## Plasmodium falciparum ATP-dependent zinc metalloprotease FTSH 1 (PF3D7_1239700) [Q8I526]

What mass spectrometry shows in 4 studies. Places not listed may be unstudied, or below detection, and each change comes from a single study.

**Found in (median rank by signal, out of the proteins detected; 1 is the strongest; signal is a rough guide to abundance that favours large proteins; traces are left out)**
  gametocytes; rank 550 of 4300 (1 study)
  cultured cells (Plasmodium falciparum with Homo sapiens); rank 500 of 2500 (1 study)
  asexual blood stage (Plasmodium falciparum with Homo sapiens); rank 920 of 5900 (1 study)
  cultured cells; rank 850 of 3800 (2 studies, 320 to 1400)

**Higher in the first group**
  GD1 knockout vs wild type, day 3 — Plasmodium falciparum gametocytes in cultured human red blood cells — 1.5x (n=5)
  GD1 knockout vs wild type, day 5 — Plasmodium falciparum gametocytes in cultured human red blood cells — 1.8x (n=5)